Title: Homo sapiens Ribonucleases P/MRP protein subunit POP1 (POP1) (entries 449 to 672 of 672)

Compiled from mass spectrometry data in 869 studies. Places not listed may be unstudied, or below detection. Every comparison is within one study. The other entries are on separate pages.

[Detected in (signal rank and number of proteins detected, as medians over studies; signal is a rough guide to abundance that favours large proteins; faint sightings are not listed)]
- lung adenocarcinoma cells; rank 3200 of 7100 (2 studies, 630 to 5900)
- HCT-15 cells; rank 3000 of 5900 (2 studies, 1900 to 4000)
- HEK293 Flp-In cells; rank 3500 of 8400 (1 study)
- imBMEP-A cells; rank 2300 of 3500 (1 study)
- naive T cells; rank 2800 of 5400 (1 study)
- P12-ICHIKAWA cells; rank 2200 of 3300 (1 study)
- esophagus; rank 3000 of 5900 (2 studies, 2500 to 3500)
- SNU-387 cells; rank 3100 of 6300 (2 studies, 2300 to 4000)
- Expi293F cells; rank 2300 of 3400 (1 study)
- medulloblastoma; rank 3500 of 7700 (2 studies, 2400 to 4500)
- cervical squamous cell carcinoma cells; rank 3200 of 6300 (1 study)
- pancreatic neuroendocrine neoplasm; rank 3300 of 7000 (1 study)
- dermal fibroblasts; rank 3100 of 6200 (4 studies, 2600 to 3800)
- DKFZ-BT40 cells; rank 3000 of 5600 (1 study)
- ChiPS4 cells; rank 2500 of 3900 (1 study)
- CD8+ CAR-T cells; rank 3200 of 6400 (1 study)
- CaOV3 cells; rank 2900 of 5000 (1 study)
- neurons; rank 3100 of 5800 (1 study)
- memory T cells; rank 3000 of 5500 (1 study)
- skin fibroblasts; rank 2800 of 4500 (5 studies, 1200 to 6200)
- pericytes (Homo sapiens with Severe acute respiratory syndrome coronavirus 2); rank 3300 of 6500 (1 study)
- iPSC-derived endothelial cells; rank 3400 of 6700 (1 study)
- meibomian gland carcinoma cells; rank 2500 of 3800 (1 study)
- peripheral blood mononuclear cells; rank 3200 of 6100 (2 studies, 2700 to 3700)
- pericytes (Homo sapiens with Human immunodeficiency virus 1 with Severe acute respiratory syndrome coronavirus 2); rank 3300 of 6500 (1 study)
- brain organoids (Homo sapiens with Oropouche virus); rank 3000 of 5200 (1 study)
- pelvis bone marrow; rank 3100 of 5500 (1 study)
- lung; rank 4100 of 9800 (2 studies, 2700 to 5600)
- prostate cancer organoids; rank 3500 of 7100 (1 study)
- breast tumor; rank 2700 of 4100 (3 studies, 2200 to 4600)
- mammary epithelial and breast cancer cell lines; rank 2800 of 4300 (1 study)
- T2 cells; rank 2900 of 4700 (1 study)
- double-positive cells; rank 3200 of 5800 (1 study)
- skin tumor; rank 3400 of 6500 (1 study)
- iPSC-derived macrophages; rank 3600 of 7200 (2 studies, 3200 to 4100)
- mobilized peripheral blood CD34+ cells; rank 3900 of 8300 (1 study)
- skin-derived mast cells; rank 2700 of 4100 (1 study)
- cerebral organoids; rank 3400 of 6500 (6 studies, 2400 to 5000)
- induced hepatocytes; rank 3300 of 5900 (1 study)
- endometrium; rank 2700 of 4000 (1 study)
- placenta barrier model; rank 3600 of 7000 (1 study)
- LX-2 cells; rank 3700 of 7300 (2 studies, 2900 to 4500)
- iPSC-derived cardiomyocytes; rank 3500 of 6200 (3 studies, 3100 to 4200)
- cultured adipocytes; rank 3400 of 6000 (1 study)
- HepAD38 cells; rank 2900 of 4400 (1 study)
- Huh7 xenograft tumor (Homo sapiens with Mus musculus); rank 3000 of 4400 (1 study)
- coronary artery endothelial cells; rank 3100 of 4800 (2 studies, 3000 to 3200)
- vertebra; rank 3400 of 5700 (1 study)
- MUTZ-3 cells; rank 2900 of 4200 (1 study)
- bone marrow mesenchymal stromal cells; rank 3400 of 5800 (1 study)
- acute myeloid leukemia cells; rank 3000 of 4300 (1 study)
- HEL cells; rank 3400 of 5500 (1 study)
- OVSAHO cells; rank 3200 of 5000 (1 study)
- skin organoid epidermis; rank 3900 of 7100 (1 study)
- lung microvascular endothelial cells; rank 3100 of 4600 (1 study)
- liver; rank 3800 of 6600 (2 studies, 3400 to 4100)
- bone marrow plasma cells; rank 3300 of 4900 (2 studies, 2500 to 4000)
- leukemic stem/progenitor cells; rank 4100 of 7800 (1 study)
- cortical organoids; rank 3600 of 6100 (1 study)
- kidney tubules; rank 3300 of 5000 (1 study)
- Mast97 cells; rank 4400 of 8700 (1 study)
- aortic smooth muscle cells; rank 3400 of 5300 (1 study)
- iPSC-derived astrocytes; rank 3900 of 6900 (3 studies, 2600 to 4100)
- astrocytes; rank 3500 of 5600 (1 study)
- metastatic pancreatic ductal adenocarcinoma tumor; rank 3900 of 7000 (1 study)
- midbrain organoids; rank 3700 of 6300 (1 study)
- 2-cell embryo; rank 3700 of 6100 (1 study)
- liver spheroids; rank 3600 of 5900 (1 study)
- intestinal epithelial cell monolayers; rank 3500 of 5500 (1 study)
- synovial membrane; rank 4000 of 7000 (1 study)
- CD4+CCR6+ T cells; rank 3400 of 5000 (1 study)
- myotubes; rank 3300 of 4800 (1 study)
- hepatocytes; rank 3500 of 5100 (3 studies, 1100 to 3600)
- astrocytes (Homo sapiens with Human immunodeficiency virus 1 with Severe acute respiratory syndrome coronavirus 2); rank 3700 of 5600 (1 study)
- jejunal enteroids; rank 4000 of 6700 (1 study)
- colorectal tumor; rank 4400 of 8000 (2 studies, 3800 to 5100)
- RCC4 cells; rank 3900 of 6300 (1 study)
- pleura; rank 3700 of 5500 (1 study)
- cardiac organoids; rank 4100 of 6600 (1 study)
- microglia; rank 4300 of 7200 (1 study)
- astrocytes (Homo sapiens with Severe acute respiratory syndrome coronavirus 2); rank 3800 of 5600 (1 study)
- lung tumor; rank 3900 of 5800 (2 studies, 3000 to 4800)
- synovial fibroblasts; rank 4000 of 6000 (1 study)
- IMR-90 cells; rank 4500 of 7500 (1 study)
- pancreas; rank 4100 of 6200 (1 study)
- DKFZ-BT66 cells; rank 4000 of 5700 (1 study)
- differentiated neural progenitor cells; rank 4100 of 5900 (1 study)
- liver metastasis; rank 4800 of 7000 (1 study)
- iPSC-derived dopaminergic neurons; rank 6000 of 8800 (1 study)

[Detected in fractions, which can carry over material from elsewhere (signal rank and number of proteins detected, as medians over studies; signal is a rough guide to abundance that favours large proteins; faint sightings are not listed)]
- fibroblasts, nucleus (Homo sapiens with Murine respirovirus); rank 340 of 6600 (1 study)
- MDS-L cells, nucleus; rank 220 of 2400 (1 study)
- fibroblasts, nucleus; rank 380 of 6600 (1 study)
- Huh7 cells, nucleus; rank 320 of 4200 (1 study)
- HAP1 cells, nucleus; rank 300 of 2400 (1 study)
- H1299 cells, nuclear inclusions; rank 360 of 3300 (1 study)
- HEK293T cells, microsomes; rank 530 of 6400 (1 study)
- PNT2 cells, membranes; rank 390 of 3000 (1 study)
- HCT116 cells, nucleoli; rank 240 of 970 (1 study)
- HEK293 cells, chromatin; rank 630 of 4500 (1 study)
- KBM-7 cells, chromatin; rank 610 of 3200 (1 study)
- foreskin fibroblasts, nucleus; rank 800 of 4500 (1 study)
- RPE1 cells, chromatin; rank 830 of 4600 (1 study)
- U2OS cells, microtubule-enriched residue; rank 670 of 2800 (1 study)
- pancreatic ductal adenocarcinoma cells, secretome; rank 730 of 3100 (1 study)
- RPE1 cells, DNA-protein cross-links; rank 620 of 2200 (1 study)
- HEK293 cells, Sarkosyl-soluble fraction; rank 900 of 3300 (1 study)
- metastatic melanoma tissue, extracellular vesicles; rank 1300 of 6000 (1 study)
- HEK293F cells, nucleus; rank 1300 of 5100 (1 study)
- Huh7 cells, cytoplasm; rank 1400 of 5700 (1 study)
- naive pluripotent stem cells, chromatin; rank 1600 of 5600 (1 study)
- engineered vascular tissue, ECM-enriched extract (guanidine); rank 2100 of 7800 (1 study)
- IMR-90 cells, insoluble fraction; rank 2100 of 7300 (1 study)

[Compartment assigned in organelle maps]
- nucleus; U2OS cells, NCI-H1568 cells, NCI-H1975 cells, NCI-H2009 cells, NCI-H727 cells, liver, SGBS adipocytes, SGBS preadipocytes, THP-1 cells, iNeurons, CFBE41o- cells

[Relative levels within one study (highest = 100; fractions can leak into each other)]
- pleura cancer cell lines 100, upper aerodigestive tract cancer cell lines 78, thyroid cancer cells 75, kidney cancer cell lines 68, down to autonomic ganglia cancer cell lines 29
- HCC2157 cells 100, HCC1599 cells 69, BT-549 cells 59, MDA-MB-453 cells 46, down to MDA-MB-468 cells 37
- RKO cells 100, HT-29 cells 49, induced pluripotent stem cells 25
- A-498 cells 100, Caki-2 cells 50, Caki-1 cells 49, ECRF24 cells 46, down to ACHN cells 40
- RS4;11 cells cell surface 100, BV-173 cells cell surface 52, SEM cells cell surface 48, EBV B lymphoblastoid cells cell surface 46, down to KOPN-8 cells cell surface 20
- HEL92.1.7 cells 100, SIG-M5 cells 93, MOLM-13 cells 93, KG-1 cells 87, down to THP-1 cells 30
- G-361 cells 100, A375 cells 75, SH-4 cells 63, SK-MEL-3 cells 53, down to RPMI-7951 cells 42
- ALL-PO cells 100, 697 cells 87, TANOUE cells 82, COG-LL-356h cells 81, down to PEER cells 34
- KYSE-270 cells 100, SU.86.86 cells 80, COR-L24 cells 29, TT cells 25
- PNT2 cells membranes 100, SK-BR-3 cells membranes 30
- NUGC cells 100, HFE cells 27, MKN cells 16
- CAL-33 cells 100, HEK293T cells 50, SK-N-AS cells 41, Jurkat cells 32
- PH5CH hepatocytes 100, HuH-1 cells 91, HLE cells 84, SNU-182 cells 51, down to SNU-387 cells 22
- LPS141 cells 100, A431 cells 73, MCF7 cells 72, SK-MEL-147 cells 71, down to NCI-H2030 cells 37
- HPAC cells 100, Panc 10.05 cells 84, PANC-1 cells 71, SW1990 cells 69, down to AsPC-1 cells 39
- PH5CH-LTm cells 100, PH5CM-LTb1 cells 94, PH5CH cells 75, HuH-1 cells 69, down to SNU-387 cells 17
- PANC-1 and stellate cell co-culture 100, PANC-1 cells 81
- ES-2 cells 100, JHOC-5 cells 82, IGROV1 cells 69, NIH:OVCAR-3 cells 51, down to OVSAHO cells 28
- fractions of HEK293T cells: microsomes 100, whole 43, REEP5-positive ER membrane vesicles 28

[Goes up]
- dBET6-resistant vs parental [human A1847 ovarian cancer cells]: 1.8x (n=4)
- thalidomide-degrader-resistant vs parental [human A1847 ovarian cancer cells]: 1.8x (n=4)
- EBV infection (2 days) vs uninfected [primary B cells isolated from human peripheral blood and cultured]: 1.5x (n=3)
- EBV infection (4 days) vs uninfected [primary B cells isolated from human peripheral blood and cultured]: 1.9x (n=3)
- EBV infection (7 days) vs uninfected [primary B cells isolated from human peripheral blood and cultured]: 1.8x (n=3)
- EBV infection (14 days) vs uninfected [primary B cells isolated from human peripheral blood and cultured]: 1.8x (n=3)
- EBV infection (28 days) vs uninfected [primary B cells isolated from human peripheral blood and cultured]: 2.2x (n=3)
- triple-negative breast tumor vs matched adjacent non-tumor tissue [surgically resected breast tissue from patients with triple-negative breast cancer]: 1.8x (n=9)
- colorectal cancer tumor vs adjacent normal tissue [colon tissue from colorectal cancer patients]: 1.8x (n=45)
- invasive carcinoma vs FOXJ1-negative epithelium [laser-microdissected epithelial cells from human fallopian tube lesions and high-grade serous carcinoma]: 1.8x (n=6)
- heat shock vs control [crude chromatin fraction of human HEK293 cells]: 2.1x (n=3)
- heat shock followed by recovery vs control [crude chromatin fraction of human HEK293 cells]: 1.8x (n=3)
- ATPAF1, ATPAF2 and FMC1 triple knockout vs wild type [mitoplasts from human HEK293 cells]: 1.5x (n=2)
- HNF4A DNA-binding domain deletion vs wild type, at day 9 [hepatic progenitor cells (day 9 of differentiation) derived from human embryonic stem cells]: 4.2x (n=4)
- 50 µM mitragynine (24 h) vs DMSO vehicle [human HT-29 colorectal adenocarcinoma cells]: 1.6x (n=5)
- iPSC 201B7 vs parental dermal fibroblasts [human induced pluripotent stem cells 201B7 vs human dermal fibroblasts HDF1388 in culture]: 1.7x (n=3)
- hepatocellular carcinoma tumor vs adjacent non-tumor tissue [liver tissue from patients with hepatocellular carcinoma]: 3.2x (n=124)
- tamoxifen-resistant (TAMR) vs parental, both serum-starved and unstimulated [human MCF7 breast cancer cells]: 1.6x (n=3)
- radioresistant OE33R vs parental radiosensitive OE33P [human OE33 oesophageal adenocarcinoma cells]: 1.7x (n=4)
- 48 h after enzymatic dissociation vs undissociated monolayer [human induced pluripotent stem cell-derived retinal pigment epithelium monolayers]: 1.5x (n=3)
- enlarged cells vs contact-inhibited cells, both in palbociclib for 6 days [human RPE1 cells arrested in G1 with palbociclib]: 1.3x (n=3)
- chronic vs acute stimulation at day 8 [in vitro stimulated primary human T cells]: 1.7x (n=3)

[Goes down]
- doxycycline-induced EWSR1-FLI1 knockdown vs untreated [human A673 Ewing sarcoma cells with doxycycline-inducible EWSR1-FLI1 shRNA]: 1.6x (n=3)
- osteogenic induction for 14 days vs growth medium (day 0), mock control cells [human ASC/TERT1 adipose-derived mesenchymal stem cells carrying an empty vector]: 2.3x (n=3)
- osteogenic induction for 14 days vs growth medium (day 0), control shRNA cells [human ASC/TERT1 adipose-derived mesenchymal stem cells carrying a control shRNA vector]: 2.3x (n=3)
- day 120 vs day 0 of differentiation [human cerebral organoids derived from stem cells]: 1.4x (n=4)
- cortical organoids (IDMA medium) vs undifferentiated iPSCs [10-week cortical organoids differentiated from human induced pluripotent stem cells vs human induced pluripotent stem cells (UCLiOO017-A-1 line)]: 1.8x (n=3)
- doxycycline-induced EWSR1-FLI1 knockdown vs untreated [human EW-1 Ewing sarcoma cells with doxycycline-inducible EWSR1-FLI1 shRNA]: 1.6x (n=3)
- doxycycline-induced EWSR1-FLI1 knockdown vs untreated [human EW-7 Ewing sarcoma cells with doxycycline-inducible EWSR1-FLI1 shRNA]: 1.8x (n=3)
- HSV-1 infection 36 h vs 0 h [human gingival fibroblasts cultured in vitro]: 1.7x (n=3)
- HSV-1 infection 48 h vs 0 h [human gingival fibroblasts cultured in vitro]: 1.7x (n=3)
- HSV-1 infection 72 h vs 0 h [human gingival fibroblasts cultured in vitro]: 1.6x (n=3)
- CSC-enriched spheroids in serum-free 3D culture vs adherent parental cells in serum-containing medium [human HCT116 colorectal cancer cells]: 2.4x (n=3)
- ATP5MG-tFT expression vs no fusion protein [human HEK293 Flp-In T-REx cells]: quantified only in no fusion (n=4)
- chronic heat stress 39 °C for 4 days vs 37 °C, wild type [human HEK293T cells]: 1.7x (n=3)
- chronic heat stress 39 °C for 4 days vs 37 °C, Hsp90α knockout [human HEK293T cells]: 1.6x (n=3)
- chronic heat stress 39 °C for 4 days vs 37 °C, Hsp90β knockout [human HEK293T cells]: 1.7x (n=3)
- day 11 vs day 7 of culture [human hematopoietic stem cells cultured ex vivo]: quantified only in Day 7 (n=4)
- PHD2 and GSTP1 double knockout vs control [human HT29 colorectal cancer cells]: 1.6x (n=3)
- ionizing radiation-induced senescence vs proliferating cells [human hTERT RPE-1 retinal pigment epithelial cells]: 1.7x (n=4)
- day 7 vs day 0 of differentiation [human imBMEP-A immortalized bone marrow erythroid progenitor cells]: 2.8x (n=8)
- DMAG-17 (3 days) vs untreated [proliferative early-passage human IMR90 lung fibroblasts]: 1.5x (n=3)
- induced hepatocytes vs iPSCs, both control [induced hepatocytes differentiated from human iPSCs in culture vs human induced pluripotent stem cells]: 1.9x (n=5)
- day 1 vs day 0 of neuronal differentiation [H9 human embryonic stem cells differentiating into induced neurons by NGN2 induction]: 1.5x (n=2)
- day 2 vs day 0 of neuronal differentiation [H9 human embryonic stem cells differentiating into induced neurons by NGN2 induction]: 1.5x (n=2)
- day 4 vs day 0 of neuronal differentiation [H9 human embryonic stem cells differentiating into induced neurons by NGN2 induction]: 1.4x (n=2)
- day 6 vs day 0 of neuronal differentiation [H9 human embryonic stem cells differentiating into induced neurons by NGN2 induction]: 1.5x (n=2); this study has 4 more such comparisons
- day 60 vs day 5 of maturation, wild type [human iPSC-derived cardiomyocytes]: 2.7x (n=3)
- day 60 vs day 5 of maturation, cTnC D65A mutant [human iPSC-derived cardiomyocytes]: 6.1x (n=3)
- day 17 of differentiation vs day 0 [human induced pluripotent stem cells differentiated into keratinocytes in culture]: 1.6x (n=5)
- day 13 of differentiation vs day 0 iPSCs [human Ff-I01 iPSCs differentiated into hepatocyte-like cells in 2D culture]: 1.3x (n=3)
- day 17 of differentiation vs day 0 iPSCs [human Ff-I01 iPSCs differentiated into hepatocyte-like cells in 2D culture]: 1.8x (n=2)
- day 21 of differentiation vs day 0 iPSCs [human Ff-I01 iPSCs differentiated into hepatocyte-like cells in 2D culture]: 1.7x (n=3)
- chronic BRAF-inhibitor resistant vs parental, both DMSO-treated [human K029A melanoma cells]: 1.3x (n=3)
- differentiation day 3 (72 h) vs proliferating myoblasts (day -1) [immortalized human KM155C25 skeletal muscle satellite cells]: 1.3x (n=3)
- differentiation day 4 (96 h) vs proliferating myoblasts (day -1) [immortalized human KM155C25 skeletal muscle satellite cells]: 1.4x (n=3)
- day 15 of differentiation vs day 0, wild type [human LUHMES cells differentiated towards neurons in culture]: 1.6x (n=3)
- TGF-β1 (10 days) vs untreated [human MCF10A cells]: 1.4x (n=2)
- palbociclib (7 days) vs DMSO, in serum-containing medium [human MDA-MB-231 breast cancer cells]: 1.4x (n=2)
- MDA-MB-231 triple-negative breast cancer cells vs non-tumorigenic MCF-10A cells [human MDA-MB-231 breast cancer cells vs human MCF-10A breast epithelial cells]: 5x (n=9)
- IGF1 supplementation vs none, day 8 of differentiation [primary human myotubes differentiated in culture from skeletal muscle myoblasts in serum-free medium]: 2.1x (n=4)
- 500 nM brequinar (7 days) vs DMSO [human PaTu-8902 pancreatic cancer cells]: 1.4x (n=3)
- 5 uM brequinar (7 days) vs DMSO [human PaTu-8902 pancreatic cancer cells]: 1.6x (n=3)
- day 8 vs day 0 of neuronal induction, 2D culture [human ReNcell neural stem cells differentiated into neurons]: 2x (n=2)
- day 18 vs day 0 of neuronal induction, 2D culture [human ReNcell neural stem cells differentiated into neurons]: 2.2x (n=2)
- day 18 vs day 0 of neuronal induction, 3D culture [human ReNcell neural stem cells differentiated into neurons]: 1.7x (n=2)
- differentiated vs undifferentiated, wild type [human SH-SY5Y neuroblastoma cells]: 1.6x (n=3)
- MZ1-resistant vs parental [human SUM159 breast cancer cells]: 2.1x (n=4)
- temozolomide for 6 days vs untreated [human U251 glioblastoma cells under continuous temozolomide treatment]: 1.9x (n=5)
- aging vs control [human WI-38 fibroblast cells]: 2.2x

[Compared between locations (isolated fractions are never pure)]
- nucleus vs cytosol, resting cells [Homo sapiens CD4+ T cells]: 2.4x higher (n=3)
- nucleus vs cytoplasm in mock-infected cells [Homo sapiens cultured cells]: 8.7x higher (n=4)
- nuclear vs cytoplasmic fraction, mock-infected [Homo sapiens foreskin fibroblasts]: 9.5x higher (n=3)
- nuclear fraction vs cytoplasmic fraction [Homo sapiens HEK293F cells]: 4.4x higher (n=4)
- microsomes vs cell lysate [human HEK293T cells expressing cleavable epitope-tagged REEP5]: 2x higher (n=3)
- microsomes vs cell lysate [human HEK293T cells expressing cleavable epitope-tagged SEC61b]: 1.5x higher (n=3)
- HepG2 cells vs PH5CH hepatocytes [Homo sapiens]: 2.9x lower (n=3)
- HT-29 cells vs iPSCs [Homo sapiens]: 2x higher (n=3)
- KURAMOCHI vs OVSAHO cells [Homo sapiens]: 1.8x higher (n=6)
- PC3 vs 22RV1 cells, both vehicle controls in full medium [Homo sapiens]: 2.2x higher (n=2)
- RKO cells vs iPSCs [Homo sapiens]: 4.1x higher (n=3)

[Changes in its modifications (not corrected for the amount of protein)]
- K354 acetylation (Q99575): HDAC3 knockout with catalytically inactive HDAC3 vs wild type [human HAP1 cells]: 1.6x higher (n=3)
- S145 phosphorylation (Q99575): 30 min anti-IgM stimulation vs unstimulated, both with DMSO solvent [human BL-2 Burkitt lymphoma cells]: 1.6x higher (n=2)
- S367 phosphorylation (Q99575): DYRK1B-SFB overexpression (doxycycline, 36 h) vs DYRK1B control line [human RPE1 epithelial cells]: 1.7x lower (n=2)
- S371 phosphorylation (Q99575): TNF plus Smac mimetic plus IDN-6556 vs TNF plus Smac mimetic (3 h) [human U937 cells (control clones)]: 4.4x lower (n=7)
- S729 and/or S730 phosphorylation (Q99575): 2 µM rosiglitazone vs solvent control [differentiated human SGBS adipocytes at day 12]: 1.6x higher (n=4)
- S730 phosphorylation (Q99575): DYRK1B-SFB overexpression (doxycycline, 36 h) vs DYRK1B control line [human RPE1 epithelial cells]: 1.4x lower (n=2)
- S927 phosphorylation (Q99575): 10% serum (10 min) vs untreated [human ML-1 cells]: 1.5x lower (n=4)
- T365 phosphorylation (Q99575): 10% serum (10 min) vs untreated [human cardiac myocytes (HCM) in culture]: 18x higher (n=4)
- T365 phosphorylation (Q99575): USP7 inhibitor (4 h) vs untreated [human retinal pigment epithelial cells]: 1.7x higher (n=2)
- T365 phosphorylation (Q99575): okadaic acid vs untreated [human retinal pigment epithelial cells]: 1.6x higher (n=3)
- T944 phosphorylation (Q99575): 10% serum (10 min) vs untreated [human ML-1 cells]: 8.8x higher (n=4)